Acy1 aminoacylase 1 in Rattus norvegicus [ENSRNOP00000015852]

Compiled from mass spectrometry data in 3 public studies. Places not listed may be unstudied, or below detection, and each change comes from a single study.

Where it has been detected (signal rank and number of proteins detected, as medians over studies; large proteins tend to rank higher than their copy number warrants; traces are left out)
* intestinal fluid  #85 of 480 (1 study)
* right ventricle  #520 of 5300 (1 study)
* left ventricle  #560 of 5400 (1 study)
* left atrium  #680 of 5600 (1 study)
* right atrium  #730 of 5700 (1 study)
* INS-1E cells  #5000 of 10000 (1 study)

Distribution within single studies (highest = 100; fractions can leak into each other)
* fractions of INS-1E cells: cytoplasm 100, whole 37, membranes 14

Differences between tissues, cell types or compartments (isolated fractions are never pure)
* cytoplasm vs total lysate — Rattus norvegicus INS-1E cells — 2.1-fold higher (n=3)
* left atrium vs left ventricle — heart tissue of rats — 1.5-fold lower (n=3)
* right atrium vs right ventricle — heart tissue of rats — 1.7-fold lower (n=3)